**Proteins co-purifying with ALFA-tagged wild-type Lcb1 from baker's yeast, compared with an untagged control**

Serine palmitoyltransferase makes the first committed step of sphingolipid synthesis in the endoplasmic reticulum. In yeast, its subunits Lcb1 and Lcb2 associate with the small activator Tsc3 and the inhibitory Orm proteins, and with the phosphatase Sac1, in a complex called SPOTS. Exponentially growing yeast expressing ALFA-tagged Lcb1 were lysed, membranes were solubilized in the mild detergent GDN, and Lcb1 was captured on anti-ALFA nanobody beads. An identical pull-down from cells with untagged Lcb1 serves as the background control.

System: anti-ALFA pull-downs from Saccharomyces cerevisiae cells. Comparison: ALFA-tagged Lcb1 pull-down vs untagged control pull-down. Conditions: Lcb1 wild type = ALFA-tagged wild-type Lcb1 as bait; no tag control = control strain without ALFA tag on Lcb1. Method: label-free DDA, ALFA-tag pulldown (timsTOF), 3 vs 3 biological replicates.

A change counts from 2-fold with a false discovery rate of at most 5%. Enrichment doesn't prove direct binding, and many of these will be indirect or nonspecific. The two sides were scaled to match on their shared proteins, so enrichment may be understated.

Of 2591 proteins compared, 188 were enriched.

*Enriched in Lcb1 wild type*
ORM1 [1700×]
LCB2 [750×]
LCB1 [700×]
SAC1 [140×]
EMC5 [22×]
ISC1 [17×]
USA1 [15×]
PHO88 [14×]
ALG2 [13×]
PMT6 [12×]
NCP1 [12×]
SPF1 [11×]
YET3 [11×]
ALE1 [10×]
CYB5 [10×]
DFM1 [9.4×]
YET1 [9.4×]
PGA3 [8.5×]
ERG2 [8.5×]
ALG12 [8.1×]
SEC12 [8×]
UBC6 [7.9×]
ERG28 [7.5×]
CUE1 [7.5×]
GPI17 [7.4×]
PEF1 [7.3×]
ALG9 [7.1×]
ELO2 [7.1×]
GPI18 [7×]
EMC2 [6.8×]
SSM4 [6.7×]
PMT2 [6.6×]
ERG24 [6.6×]
RMD8 [6.4×]
EMC1 [6.4×]
TED1 [6.3×]
PMT1 [6.3×]
ERG4 [6.2×]
GPI16 [6.2×]
CWH43 [6.2×]
CDS1 [6.1×]
ERG9 [5.9×]
SCS2 [5.8×]
DGK1 [5.8×]
OSM1 [5.8×]
PHO86 [5.7×]
EMC10 [5.6×]
SEC72 [5.5×]
SVP26 [5.4×]
MNS1 [5.4×]
BCH2 [5.4×]
DIE2 [5.4×]
EMC4 [5.3×]
SEC66 [5.3×]
SEC63 [5.3×]
EMP24 [5.3×]
SEY1 [5.3×]
ANR2 [5.2×]
DCN1 [5.2×]
DDI1 [5.2×]
PER33 [5.2×]
ERV25 [5.2×]
YKL100C [5.1×]
AIM6 [5.1×]
SPC3 [5.1×]
YMR209C [5.1×]
MCD4 [5×]
DPM1 [4.8×]
KTR6 [4.8×]
PIS1 [4.8×]
ERV46 [4.7×]
ERP1 [4.7×]
RFT1 [4.5×]
PGA2 [4.5×]
CHO2 [4.5×]
ERV29 [4.4×]
TYW1 [4.4×]
ERG3 [4.4×]
YIF1 [4.3×]
GET2 [4.3×]
GSF2 [4.2×]
OST1 [4.2×]
OST6 [4×]
ERG5 [4×]
HFD1 [4×]
ERP5 [4×]
CHO1 [3.9×]
GET1 [3.9×]
PEX30 [3.8×]
NSG1 [3.8×]
ERG11 [3.8×]
YHR045W [3.7×]
MSC7 [3.7×]
ERG26 [3.6×]
WBP1 [3.6×]
NPP1 [3.5×]
STE24 [3.5×]
ERG25 [3.4×]
ERO1 [3.4×]
MNL2 [3.3×]
YDR476C [3.3×]
EMA19 [3.3×]
YPT7 [3.3×]
VMA22 [3.2×]
CBR1 [3.2×]
LAM6 [3.1×]
ERV41 [3.1×]
HLJ1 [3.1×]
LRO1 [3.1×]
PMT4 [3×]
SCS7 [3×]
KTR1 [3×]
SOP4 [3×]
GPI13 [3×]
SED5 [3×]
KRE2 [3×]
SEC11 [2.9×]
NSG2 [2.9×]
MMT2 [2.9×]
STT3 [2.9×]
DCR2 [2.8×]
YOP1 [2.8×]
GNT1 [2.8×]
APQ12 [2.7×]
MNN2 [2.7×]
ELO3 [2.7×]
DLD1 [2.7×]
CWP1 [2.7×]
ERG6 [2.6×]
FAT1 [2.6×]
GUP1 [2.6×]
PBR1 [2.6×]
MNN10 [2.6×]
GTT3 [2.6×]
BOS1 [2.6×]
MNN9 [2.5×]
GET3 [2.5×]
OLE1 [2.5×]
ERG1 [2.5×]
IST2 [2.5×]
SPC2 [2.5×]
SNL1 [2.5×]
NDC1 [2.5×]
ARE2 [2.5×]
MNN5 [2.4×]
POM152 [2.4×]
RTN1 [2.4×]
SEC62 [2.4×]
GOS1 [2.4×]
PMR1 [2.4×]
HMG1 [2.4×]
SED4 [2.4×]
ICE2 [2.4×]
GRX6 [2.3×]
SRC1 [2.3×]
SPP1 [2.3×]
NTE1 [2.3×]
SHE10 [2.3×]
AKR1 [2.3×]
SRP101 [2.3×]
YMC1 [2.3×]
ENA2/ENA1/ENA5 [2.2×]
GLO2 [2.2×]
MNN11 [2.2×]
NUS1 [2.2×]
SHY1 [2.2×]
SWP1 [2.1×]
STI1 [2.1×]
VOA1 [2.1×]
ERG27 [2.1×]
PTR2 [2.1×]
YIL108W [2.1×]
UBX2 [2.1×]
LCB4 [2.1×]
EDS1 [2×]
TCB1 [2×]
PTH2 [2×]
HOC1 [2×]
GRX2 [2×]

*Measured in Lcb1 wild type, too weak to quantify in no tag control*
TSC3 [3/3 replicates]
YND1 [3/3 replicates]
FRT1 [3/3 replicates]
RGD3 [3/3 replicates]
VAM3 [3/3 replicates]
RER1 [3/3 replicates]
SCO2 [3/3 replicates]
EXP1 [3/3 replicates]
STE14 [3/3 replicates]

The most enriched proteins besides the bait are ORM1, LCB2 and SAC1, and TSC3 is detected only with the tagged bait, so the main known SPOTS components were recovered. A broad set of ER membrane proteins, including dolichol-pathway mannosyltransferases, ERAD components and sterol enzymes, is enriched more modestly. These are more likely carried over with a detergent-solubilized ER membrane bait than specific partners.